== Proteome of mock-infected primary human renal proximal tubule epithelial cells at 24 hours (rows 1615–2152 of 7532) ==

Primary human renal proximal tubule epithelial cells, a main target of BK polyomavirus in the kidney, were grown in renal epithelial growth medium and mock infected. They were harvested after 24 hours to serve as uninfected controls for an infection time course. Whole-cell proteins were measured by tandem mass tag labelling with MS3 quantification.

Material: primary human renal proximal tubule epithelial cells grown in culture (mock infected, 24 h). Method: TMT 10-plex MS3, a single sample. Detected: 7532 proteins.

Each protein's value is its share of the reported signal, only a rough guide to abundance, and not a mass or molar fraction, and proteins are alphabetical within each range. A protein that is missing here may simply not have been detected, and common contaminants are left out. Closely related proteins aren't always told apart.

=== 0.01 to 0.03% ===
gene	protein name
ABRAXAS2	BRISC complex subunit Abraxas 2
ACAD10	Acyl-CoA dehydrogenase family member 10
ACAD9	Complex I assembly factor ACAD9, mitochondrial
ACAP2	Arf-GAP with coiled-coil, ANK repeat and PH domain-containing protein 2
ACBD3	Golgi resident protein GCP60
ACBD5	Acyl-CoA-binding domain-containing protein 5
ACTR1B	Beta-centractin
ADD1	Alpha-adducin
AFTPH	Aftiphilin
AKAP17A	A-kinase anchor protein 17A
AKAP8L	A-kinase anchor protein 8-like
AKT2	RAC-beta serine/threonine-protein kinase
ALDH16A1	Aldehyde dehydrogenase family 16 member A1
ALYREF	THO complex subunit 4
ANAPC5	Anaphase-promoting complex subunit 5
ANP32A	Acidic leucine-rich nuclear phosphoprotein 32 family member A
ANXA3	Annexin A3
AOX1	Aldehyde oxidase
AP1G2	AP-1 complex subunit gamma-like 2
AQR	RNA helicase aquarius
ARAP1	Arf-GAP with Rho-GAP domain, ANK repeat and PH domain-containing protein 1
ARF4	ADP-ribosylation factor 4
ARFGAP1	ADP-ribosylation factor GTPase-activating protein 1
ARHGEF1	Rho guanine nucleotide exchange factor 1
ARHGEF28	Rho guanine nucleotide exchange factor 28
ARHGEF5	Rho guanine nucleotide exchange factor 5
ARIH1	E3 ubiquitin-protein ligase ARIH1
ARMC9	LisH domain-containing protein ARMC9
ASAH1	Acid ceramidase
ASAP1	Arf-GAP with SH3 domain, ANK repeat and PH domain-containing protein 1
ASMTL	Probable bifunctional dTTP/UTP pyrophosphatase/methyltransferase protein
ASS1	Argininosuccinate synthase
ATG16L1	Autophagy-related protein 16-1
ATG7	Ubiquitin-like modifier-activating enzyme ATG7
ATP11A	Probable phospholipid-transporting ATPase IH
ATP5PF	ATP synthase peripheral stalk subunit F6, mitochondrial
ATP6V0D1	V-type proton ATPase subunit d 1
ATP6V1D	V-type proton ATPase subunit D
ATP6V1E1	V-type proton ATPase subunit E 1
ATP6V1H	V-type proton ATPase subunit H
B2M	Beta-2-microglobulin
BAG5	BAG family molecular chaperone regulator 5
BANF1	Barrier-to-autointegration factor
BICD1	Protein bicaudal D homolog 1
BICD2	Protein bicaudal D homolog 2
BLVRA	Biliverdin reductase A
BMP1	Bone morphogenetic protein 1
BPNT2	Golgi-resident adenosine 3',5'-bisphosphate 3'-phosphatase
BROX	BRO1 domain-containing protein BROX
BSG	Basigin
BTAF1	TATA-binding protein-associated factor 172
BYSL	Bystin
C16orf62	UPF0505 protein C16orf62
C3	Complement C3
CAMK2D	Calcium/calmodulin-dependent protein kinase type II subunit delta
CAPZA2	F-actin-capping protein subunit alpha-2
CARM1	Histone-arginine methyltransferase CARM1
CCDC124	Coiled-coil domain-containing protein 124
CCDC186	Coiled-coil domain-containing protein 186
CCDC50	Coiled-coil domain-containing protein 50
CCDC86	Coiled-coil domain-containing protein 86
CCDC88A	Girdin
CDC27	Cell division cycle protein 27 homolog
CDC73	Parafibromin
CDK1	Cyclin-dependent kinase 1
CDK5RAP3	CDK5 regulatory subunit-associated protein 3
CDKAL1	Threonylcarbamoyladenosine tRNA methylthiotransferase
CGN	Cingulin
CHML	Rab proteins geranylgeranyltransferase component A 2
CHORDC1	Cysteine and histidine-rich domain-containing protein 1
CHTOP	Chromatin target of PRMT1 protein
CKB	Creatine kinase B-type
CLPB	Mitochondrial disaggregase
CLTA	Clathrin light chain A
CMAS	N-acylneuraminate cytidylyltransferase
CMBL	Carboxymethylenebutenolidase homolog
CMPK1	UMP-CMP kinase
COG1	Conserved oligomeric Golgi complex subunit 1
COMT	Catechol O-methyltransferase
COPG2	Coatomer subunit gamma-2
COPS5	COP9 signalosome complex subunit 5
COX5B	Cytochrome c oxidase subunit 5B, mitochondrial
CPNE3	Copine-3
CPOX	Oxygen-dependent coproporphyrinogen-III oxidase, mitochondrial
CPPED1	Serine/threonine-protein phosphatase CPPED1
CREBBP	CREB-binding protein
CRMP1	Dihydropyrimidinase-related protein 1
CRYBG3	Very large A-kinase anchor protein
CSTF2T	Cleavage stimulation factor subunit 2 tau variant
CTCF	Transcriptional repressor CTCF
CTNNBL1	Beta-catenin-like protein 1
CTPS1	CTP synthase 1
CTSC	Dipeptidyl peptidase 1
CUX1	Homeobox protein cut-like 1
CWC27	Spliceosome-associated protein CWC27 homolog
CYCS	Cytochrome c
CYFIP1	Cytoplasmic FMR1-interacting protein 1
CYP27A1	Sterol 26-hydroxylase, mitochondrial
DBT	Lipoamide acyltransferase component of branched-chain alpha-keto acid dehydrogenase complex, mitochondrial
DCTN4	Dynactin subunit 4
DDX20	Probable ATP-dependent RNA helicase DDX20
DDX39A	ATP-dependent RNA helicase DDX39A
DDX47	Probable ATP-dependent RNA helicase DDX47
DECR2	Peroxisomal 2,4-dienoyl-CoA reductase [(3E)-enoyl-CoA-producing]
DHX36	ATP-dependent DNA/RNA helicase DHX36
DHX38	Pre-mRNA-splicing factor ATP-dependent RNA helicase PRP16
DIS3L2	DIS3-like exonuclease 2
DKC1	H/ACA ribonucleoprotein complex subunit DKC1
DLG1	Disks large homolog 1
DLG5	Disks large homolog 5
DLGAP4	Disks large-associated protein 4
DNAJB1	DnaJ homolog subfamily B member 1
DNAJC16	DnaJ homolog subfamily C member 16
DNM1	Dynamin-1
DOP1B	Protein DOP1B
DPCD	Protein DPCD
DPP7	Dipeptidyl peptidase 2
DRG1	Developmentally-regulated GTP-binding protein 1
DRG2	Developmentally-regulated GTP-binding protein 2
DYNC2H1	Cytoplasmic dynein 2 heavy chain 1
EBNA1BP2	Probable rRNA-processing protein EBP2
EHMT1	Histone-lysine N-methyltransferase EHMT1
EIF2AK4	eIF-2-alpha kinase GCN2
EIF2B2	Translation initiation factor eIF2B subunit beta
ELOC	Elongin-C
ELP2	Elongator complex protein 2
ENOSF1	Mitochondrial enolase superfamily member 1
ENSA	Alpha-endosulfine
EPB41L5	Band 4.1-like protein 5
EPS8	Epidermal growth factor receptor kinase substrate 8
ERCC3	General transcription and DNA repair factor IIH helicase/translocase subunit XPB
ERCC6L	DNA excision repair protein ERCC-6-like
ERLIN1	Erlin-1
FADS2	Acyl-CoA 6-desaturase
FAF1	FAS-associated factor 1
FAM114A1	Protein NOXP20
FAM120B	Constitutive coactivator of peroxisome proliferator-activated receptor gamma
FAM50A	Protein FAM50A
FAM83B	Protein FAM83B
FCHO2	F-BAR domain only protein 2
FECH	Ferrochelatase, mitochondrial
FEN1	Flap endonuclease 1
FGD6	FYVE, RhoGEF and PH domain-containing protein 6
FLRT3	Leucine-rich repeat transmembrane protein FLRT3
FMNL1	Formin-like protein 1
FMR1	Fragile X messenger ribonucleoprotein 1
FNBP1L	Formin-binding protein 1-like
FNDC3A	Fibronectin type-III domain-containing protein 3A
FUCA1	Tissue alpha-L-fucosidase
GALE	UDP-glucose 4-epimerase
GALNT7	N-acetylgalactosaminyltransferase 7
GATD3	Glutamine amidotransferase-like class 1 domain-containing protein 3, mitochondrial
GBP1	Guanylate-binding protein 1
GCA	Grancalcin
GDI1	Rab GDP dissociation inhibitor alpha
GET3	ATPase GET3
GFUS	GDP-L-fucose synthase
GGH	Gamma-glutamyl hydrolase
GLMN	Glomulin
GMDS	GDP-mannose 4,6 dehydratase
GMPPA	Mannose-1-phosphate guanylyltransferase regulatory subunit alpha
GMPR	GMP reductase 1
GMPR2	GMP reductase 2
GNA11	Guanine nucleotide-binding protein subunit alpha-11
GNL2	Nucleolar GTP-binding protein 2
GNPNAT1	Glucosamine 6-phosphate N-acetyltransferase
GNS	N-acetylglucosamine-6-sulfatase
GOLGA1	Golgin subfamily A member 1
GOLIM4	Golgi integral membrane protein 4
GPATCH8	G patch domain-containing protein 8
GPD2	Glycerol-3-phosphate dehydrogenase, mitochondrial
GPS1	COP9 signalosome complex subunit 1
GPX1	Glutathione peroxidase 1
GPX4	Phospholipid hydroperoxide glutathione peroxidase GPX4
GRB2	Growth factor receptor-bound protein 2
GRN	Progranulin
GTF2E2	Transcription initiation factor IIE subunit beta
H1-5	Histone H1.5
H2AC11	Histone H2A type 1
HBS1L	HBS1-like protein
HIBCH	3-hydroxyisobutyryl-CoA hydrolase, mitochondrial
HMGB2	High mobility group protein B2
HMGCL	Hydroxymethylglutaryl-CoA lyase, mitochondrial
HNRNPH3	Heterogeneous nuclear ribonucleoprotein H3
HNRNPLL	Heterogeneous nuclear ribonucleoprotein L-like
HOOK3	Protein Hook homolog 3
HSD17B11	Estradiol 17-beta-dehydrogenase 11
HTATIP2	Protein HTATIP2
ICAM1	Intercellular adhesion molecule 1
IFI16	Gamma-interferon-inducible protein 16
IKBKB	Inhibitor of nuclear factor kappa-B kinase subunit beta
IKBKG	NF-kappa-B essential modulator
ILVBL	2-hydroxyacyl-CoA lyase 2
IPO4	Importin-4
IPO9	Importin-9
IRF2BPL	Probable E3 ubiquitin-protein ligase IRF2BPL
ITCH	E3 ubiquitin-protein ligase Itchy homolog
ITPA	Inosine triphosphate pyrophosphatase
IVD	Isovaleryl-CoA dehydrogenase, mitochondrial
IWS1	Protein IWS1 homolog
KANK2	KN motif and ankyrin repeat domain-containing protein 2
KCMF1	E3 ubiquitin-protein ligase KCMF1
KCNJ15	ATP-sensitive inward rectifier potassium channel 15
KHDRBS3	KH domain-containing, RNA-binding, signal transduction-associated protein 3
KIF2C	Kinesin-like protein KIF2C
KIF5A	Kinesin heavy chain isoform 5A
KRR1	KRR1 small subunit processome component homolog
KYAT3	Kynurenine--oxoglutarate transaminase 3
LACTB	Serine beta-lactamase-like protein LACTB, mitochondrial
LARP4B	La-related protein 4B
LARP7	La-related protein 7
LBR	Delta(14)-sterol reductase LBR
LEMD3	Inner nuclear membrane protein Man1
LIG1	DNA ligase 1
LIG3	DNA ligase 3
LIMS1	LIM and senescent cell antigen-like-containing domain protein 1
LNPEP	Leucyl-cystinyl aminopeptidase
LPXN	Leupaxin
LRP1	Prolow-density lipoprotein receptor-related protein 1
LRRC40	Leucine-rich repeat-containing protein 40
LRRFIP2	Leucine-rich repeat flightless-interacting protein 2
LSG1	Large subunit GTPase 1 homolog
LTV1	Protein LTV1 homolog
LUC7L	Putative RNA-binding protein Luc7-like 1
LYPLA2	Acyl-protein thioesterase 2
MAD1L1	Mitotic spindle assembly checkpoint protein MAD1
MAGOHB	Protein mago nashi homolog 2
MAOA	Amine oxidase [flavin-containing] A
MAP2K1	Dual specificity mitogen-activated protein kinase kinase 1
MAP7	Ensconsin
MAPRE2	Microtubule-associated protein RP/EB family member 2
MARK2	Serine/threonine-protein kinase MARK2
MCAM	Cell surface glycoprotein MUC18
MCCC2	Methylcrotonoyl-CoA carboxylase beta chain, mitochondrial
MCMBP	Mini-chromosome maintenance complex-binding protein
ME1	NADP-dependent malic enzyme
MED1	Mediator of RNA polymerase II transcription subunit 1
MED12	Mediator of RNA polymerase II transcription subunit 12
MED14	Mediator of RNA polymerase II transcription subunit 14
MEMO1	Protein MEMO1
MET	Hepatocyte growth factor receptor
METTL3	N(6)-adenosine-methyltransferase catalytic subunit METTL3
MICAL1	[F-actin]-monooxygenase MICAL1
MIF	Macrophage migration inhibitory factor
MIOS	GATOR2 complex protein MIOS
MLEC	Malectin
MLH1	DNA mismatch repair protein Mlh1
MOGS	Mannosyl-oligosaccharide glucosidase
MPDZ	Multiple PDZ domain protein
MRC2	C-type mannose receptor 2
MRE11	Double-strand break repair protein MRE11
MROH1	Maestro heat-like repeat-containing protein family member 1
MRPL1	Large ribosomal subunit protein uL1m
MRPL44	Large ribosomal subunit protein mL44
MRPS22	Small ribosomal subunit protein mS22
MSH2	DNA mismatch repair protein Msh2
MT1E	Metallothionein-1E
MTA1	Metastasis-associated protein MTA1
MTHFD2	Bifunctional methylenetetrahydrofolate dehydrogenase/cyclohydrolase, mitochondrial
MTM1	Myotubularin
MYL3	Myosin light chain 3
MYL6B	Myosin light chain 6B
MYO5B	Unconventional myosin-Vb
NAP1L4	Nucleosome assembly protein 1-like 4
NAPA	Alpha-soluble NSF attachment protein
NAV1	Neuron navigator 1
NBEAL1	Neurobeachin-like protein 1
NBN	Nibrin
NCAPG	Condensin complex subunit 3
NDC80	Kinetochore protein NDC80 homolog
NDRG1	Protein NDRG1
NDUFA10	NADH dehydrogenase [ubiquinone] 1 alpha subcomplex subunit 10, mitochondrial
NDUFA9	NADH dehydrogenase [ubiquinone] 1 alpha subcomplex subunit 9, mitochondrial
NDUFV2	NADH dehydrogenase [ubiquinone] flavoprotein 2, mitochondrial
NFKB1	Nuclear factor NF-kappa-B p105 subunit
NFXL1	NF-X1-type zinc finger protein NFXL1
NIPBL	Nipped-B-like protein
NMD3	60S ribosomal export protein NMD3
NOC2L	Nucleolar complex protein 2 homolog
NOP16	Nucleolar protein 16
NPC1	NPC intracellular cholesterol transporter 1
NPC2	NPC intracellular cholesterol transporter 2
NPLOC4	Nuclear protein localization protein 4 homolog
NSRP1	Nuclear speckle splicing regulatory protein 1
NUFIP2	FMR1-interacting protein NUFIP2
NUP188	Nucleoporin NUP188
NXF1	Nuclear RNA export factor 1
PAF1	RNA polymerase II-associated factor 1 homolog
PALLD	Palladin
PANK4	4'-phosphopantetheine phosphatase
PARG	Poly(ADP-ribose) glycohydrolase
PARN	Poly(A)-specific ribonuclease PARN
PBDC1	Protein PBDC1
PBXIP1	Pre-B-cell leukemia transcription factor-interacting protein 1
PC	Pyruvate carboxylase, mitochondrial
PCF11	Pre-mRNA cleavage complex 2 protein Pcf11
PCNP	PEST proteolytic signal-containing nuclear protein
PCYT1A	Choline-phosphate cytidylyltransferase A
PDCD5	Programmed cell death protein 5
PDE12	2',5'-phosphodiesterase 12
PDIA5	Protein disulfide-isomerase A5
PDPK1	3-phosphoinositide-dependent protein kinase 1
PDXK	Pyridoxal kinase
PEBP1	Phosphatidylethanolamine-binding protein 1
PFDN2	Prefoldin subunit 2
PGM2L1	Glucose 1,6-bisphosphate synthase
PHF14	PHD finger protein 14
PHLDB2	Pleckstrin homology-like domain family B member 2
PI4K2A	Phosphatidylinositol 4-kinase type 2-alpha
PIK3C3	Phosphatidylinositol 3-kinase catalytic subunit type 3
PIN1	Peptidyl-prolyl cis-trans isomerase NIMA-interacting 1
PKN2	Serine/threonine-protein kinase N2
PLEKHA2	Pleckstrin homology domain-containing family A member 2
PLXNA1	Plexin-A1
PMM2	Phosphomannomutase 2
PMPCB	Mitochondrial-processing peptidase subunit beta
PNO1	RNA-binding protein PNO1
POGLUT2	Protein O-glucosyltransferase 2
POLD1	DNA polymerase delta catalytic subunit
POLE	DNA polymerase epsilon catalytic subunit A
POLR1E	DNA-directed RNA polymerase I subunit RPA49
POP1	Ribonucleases P/MRP protein subunit POP1
PPIH	Peptidyl-prolyl cis-trans isomerase H
PPIL2	RING-type E3 ubiquitin-protein ligase PPIL2
PPM1A	Protein phosphatase 1A
PPM1G	Protein phosphatase 1G
PPME1	Protein phosphatase methylesterase 1
PPP1CB	Serine/threonine-protein phosphatase PP1-beta catalytic subunit
PPP1R7	Protein phosphatase 1 regulatory subunit 7
PPP2R2A	Serine/threonine-protein phosphatase 2A 55 kDa regulatory subunit B alpha isoform
PPP2R5A	Serine/threonine-protein phosphatase 2A 56 kDa regulatory subunit alpha isoform
PPP2R5D	Serine/threonine-protein phosphatase 2A 56 kDa regulatory subunit delta isoform
PPP4R1	Serine/threonine-protein phosphatase 4 regulatory subunit 1
PPP6R3	Serine/threonine-protein phosphatase 6 regulatory subunit 3
PRDX3	Thioredoxin-dependent peroxide reductase, mitochondrial
PREPL	Prolyl endopeptidase-like
PRKAR1A	cAMP-dependent protein kinase type I-alpha regulatory subunit
PRKCA	Protein kinase C alpha type
PRORP	Mitochondrial ribonuclease P catalytic subunit
PRP4K	Serine/threonine-protein kinase PRP4 homolog
PRPF18	Pre-mRNA-splicing factor 18
PRPF4	U4/U6 small nuclear ribonucleoprotein Prp4
PRPS1	Ribose-phosphate pyrophosphokinase 1
PRXL2A	Peroxiredoxin-like 2A
PSMB2	Proteasome subunit beta type-2
PSMB6	Proteasome subunit beta type-6
PSMD4	26S proteasome non-ATPase regulatory subunit 4
PSMD5	26S proteasome non-ATPase regulatory subunit 5
PSMD7	26S proteasome non-ATPase regulatory subunit 7
PSME3	Proteasome activator complex subunit 3
PTGES3	Prostaglandin E synthase 3
PTPA	Serine/threonine-protein phosphatase 2A activator
PTPN14	Tyrosine-protein phosphatase non-receptor type 14
PTPRJ	Receptor-type tyrosine-protein phosphatase eta
PTPRK	Receptor-type tyrosine-protein phosphatase kappa
PWP1	Periodic tryptophan protein 1 homolog
PXDN	Peroxidasin homolog
RAB11B	Ras-related protein Rab-11B
RAB1B	Ras-related protein Rab-1B
RAB3B	Ras-related protein Rab-3B
RAB5C	Ras-related protein Rab-5C
RAB6B	Ras-related protein Rab-6B
RABEP2	Rab GTPase-binding effector protein 2
RACGAP1	Rac GTPase-activating protein 1
RAD23B	UV excision repair protein RAD23 homolog B
RALY	RNA-binding protein Raly
RAN	GTP-binding nuclear protein Ran
RANBP1	Ran-specific GTPase-activating protein
RANBP3	Ran-binding protein 3
RAP1A	Ras-related protein Rap-1A
RASA1	Ras GTPase-activating protein 1
RASA3	Ras GTPase-activating protein 3
RASAL2	Ras GTPase-activating protein nGAP
RBBP5	Retinoblastoma-binding protein 5
RBM10	RNA-binding protein 10
RBM17	Splicing factor 45
RBM26	RNA-binding protein 26
RBM4	RNA-binding protein 4
RBM8A	RNA-binding protein 8A
RCN1	Reticulocalbin-1
RELCH	RAB11-binding protein RELCH
RETSAT	All-trans-retinol 13,14-reductase
RFTN1	Raftlin
RHOA	Transforming protein RhoA
RMDN1	Regulator of microtubule dynamics protein 1
RPL12	Large ribosomal subunit protein uL11
RPL22	Large ribosomal subunit protein eL22
RPL22L1	60S ribosomal protein L22-like 1
RPL26	Large ribosomal subunit protein uL24
RPL27	60S ribosomal protein L27
RPL36A	60S ribosomal protein L36a
RPL38	Large ribosomal subunit protein eL38
RPL7L1	Ribosomal protein uL30-like
RPL9	Large ribosomal subunit protein uL6
RPS12	Small ribosomal subunit protein eS12
RPS14	Small ribosomal subunit protein uS11
RPS15	40S ribosomal protein S15
RPS20	Small ribosomal subunit protein uS10
RPS25	Small ribosomal subunit protein eS25
RPS28	Small ribosomal subunit protein eS28
RRP1	Ribosomal RNA processing protein 1 homolog A
RRP1B	Ribosomal RNA processing protein 1 homolog B
RRS1	Ribosome biogenesis regulatory protein homolog
RTF1	RNA polymerase-associated protein RTF1 homolog
RUFY2	RUN and FYVE domain-containing protein 2
S100A16	Protein S100-A16
SBF1	Myotubularin-related protein 5
SDHB	Succinate dehydrogenase [ubiquinone] iron-sulfur subunit, mitochondrial
SEC24B	Protein transport protein Sec24B
SELENBP1	Methanethiol oxidase
SEPHS1	Selenide, water dikinase 1
SEPT10	Septin 10, isoform CRA_c
SEPTIN11	Septin-11
SF3A2	Splicing factor 3A subunit 2
SGPL1	Sphingosine-1-phosphate lyase 1
SGTA	Small glutamine-rich tetratricopeptide repeat-containing protein alpha
SH3BP4	SH3 domain-binding protein 4
SIN3A	Paired amphipathic helix protein Sin3a
SIPA1L1	Signal-induced proliferation-associated 1-like protein 1
SIRPA	Tyrosine-protein phosphatase non-receptor type substrate 1
SLC16A3	Monocarboxylate transporter 4
SLC25A1	Tricarboxylate transport protein, mitochondrial
SLC25A12	Electrogenic aspartate/glutamate antiporter SLC25A12, mitochondrial
SLC25A6	ADP/ATP translocase 3
SLC26A2	Sulfate transporter
SLC27A4	Long-chain fatty acid transport protein 4
SLC4A7	Sodium bicarbonate cotransporter 3
SLMAP	Sarcolemmal membrane-associated protein
SMU1	WD40 repeat-containing protein SMU1
SNAP23	Synaptosomal-associated protein 23
SNAP29	Synaptosomal-associated protein 29
SNRPB2	U2 small nuclear ribonucleoprotein B''
SNRPD3	Small nuclear ribonucleoprotein Sm D3
SNX5	Sorting nexin-5
SOD1	Superoxide dismutase [Cu-Zn]
SORT1	Sortilin
SP100	Nuclear autoantigen Sp-100
SPATS2	Spermatogenesis-associated serine-rich protein 2
SPCS2	Signal peptidase complex subunit 2
SPEN	Msx2-interacting protein
SPTLC1	Serine palmitoyltransferase 1
SQSTM1	Sequestosome-1
SRFBP1	Serum response factor-binding protein 1
SRGAP2	SLIT-ROBO Rho GTPase-activating protein 2
SRP14	Signal recognition particle 14 kDa protein
SRSF10	Serine/arginine-rich splicing factor 10
SRSF2	Serine/arginine-rich splicing factor 2
SRSF3	Serine/arginine-rich splicing factor 3
SRSF5	Serine/arginine-rich splicing factor 5
SRSF9	Serine/arginine-rich splicing factor 9
STAM	Signal transducing adapter molecule 1
STAM2	Signal transducing adapter molecule 2
STAT2	Signal transducer and activator of transcription 2
STAU2	Double-stranded RNA-binding protein Staufen homolog 2
STIM1	Stromal interaction molecule 1
STK24	Serine/threonine-protein kinase 24
STK39	STE20/SPS1-related proline-alanine-rich protein kinase
STRN	Striatin
STRN3	Striatin-3
STT3A	Dolichyl-diphosphooligosaccharide--protein glycosyltransferase subunit STT3A
STXBP4	Syntaxin-binding protein 4
SUN2	SUN domain-containing protein 2
SUPV3L1	ATP-dependent RNA helicase SUPV3L1, mitochondrial
SYMPK	Symplekin
SYNRG	Synergin gamma
TANC1	Protein TANC1
TBC1D2	TBC1 domain family member 2A
TBC1D5	TBC1 domain family member 5
TBC1D9B	TBC1 domain family member 9B
TBL1XR1	F-box-like/WD repeat-containing protein TBL1XR1
TBL3	Transducin beta-like protein 3
TCAF1	TRPM8 channel-associated factor 1
TDP1	Tyrosyl-DNA phosphodiesterase 1
TENM4	Teneurin-4
TFIP11	Tuftelin-interacting protein 11
TGOLN2	Trans-Golgi network integral membrane protein 2
THOC1	THO complex subunit 1
TIMM44	Mitochondrial import inner membrane translocase subunit TIM44
TM9SF3	Transmembrane 9 superfamily member 3
TMEM263	Transmembrane protein 263
TMX3	Protein disulfide-isomerase TMX3
TNFAIP2	Tumor necrosis factor alpha-induced protein 2
TNPO3	Transportin-3
TNRC6A	Trinucleotide repeat-containing gene 6A protein
TOMM34	Mitochondrial import receptor subunit TOM34
TOMM6	Mitochondrial import receptor subunit TOM6 homolog
TOR1AIP1	Torsin-1A-interacting protein 1
TPD52L2	Tumor protein D54
TRAPPC11	Trafficking protein particle complex subunit 11
TRAPPC9	Trafficking protein particle complex subunit 9
TRIM33	E3 ubiquitin-protein ligase TRIM33
TRMT2A	tRNA (uracil-5-)-methyltransferase homolog A
TRMT5	tRNA (guanine(37)-N(1))-methyltransferase
TSC22D1	TSC22 domain family protein 1
TUBB2B	Tubulin beta-2B chain
TUBGCP2	Gamma-tubulin complex component 2
TUT7	Terminal uridylyltransferase 7
TXNDC12	Thioredoxin domain-containing protein 12
U2AF1	Splicing factor U2AF 35 kDa subunit
UBA3	NEDD8-activating enzyme E1 catalytic subunit
UBR1	E3 ubiquitin-protein ligase UBR1
UBXN1	UBX domain-containing protein 1
UCC1	Mammalian ependymin-related protein 1
UCHL3	Ubiquitin carboxyl-terminal hydrolase isozyme L3
UHRF1	E3 ubiquitin-protein ligase UHRF1
UNC13B	Protein unc-13 homolog B
UQCRB	Cytochrome b-c1 complex subunit 7
UQCRC2	Cytochrome b-c1 complex subunit 2, mitochondrial
UQCRFS1	Cytochrome b-c1 complex subunit Rieske, mitochondrial
UROD	Uroporphyrinogen decarboxylase
USP48	Ubiquitin carboxyl-terminal hydrolase 48
UTP11	Probable U3 small nucleolar RNA-associated protein 11
UTP15	U3 small nucleolar RNA-associated protein 15 homolog
UTP18	U3 small nucleolar RNA-associated protein 18 homolog
UTP4	U3 small nucleolar RNA-associated protein 4 homolog
VIPAS39	Spermatogenesis-defective protein 39 homolog
VPS29	Vacuolar protein sorting-associated protein 29
VPS36	Vacuolar protein-sorting-associated protein 36
VPS39	Vam6/Vps39-like protein
VPS53	Vacuolar protein sorting-associated protein 53 homolog
WASH2P	WAS protein family homolog 2
WBP11	WW domain-binding protein 11
WDHD1	WD repeat and HMG-box DNA-binding protein 1
WDR43	WD repeat-containing protein 43
WDR5	WD repeat-containing protein 5
WDR75	WD repeat-containing protein 75
WWC2	Protein WWC2
XAB2	Pre-mRNA-splicing factor SYF1
XRN1	5'-3' exoribonuclease 1
YAP1	Transcriptional coactivator YAP1
YTHDF3	YTH domain-containing family protein 3
ZC3H11A	Zinc finger CCCH domain-containing protein 11A
ZC3H18	Zinc finger CCCH domain-containing protein 18
ZC3H4	Zinc finger CCCH domain-containing protein 4
ZC3H7A	Zinc finger CCCH domain-containing protein 7A
ZFYVE16	Zinc finger FYVE domain-containing protein 16
ZNF185	Zinc finger protein 185
ZNF598	E3 ubiquitin-protein ligase ZNF598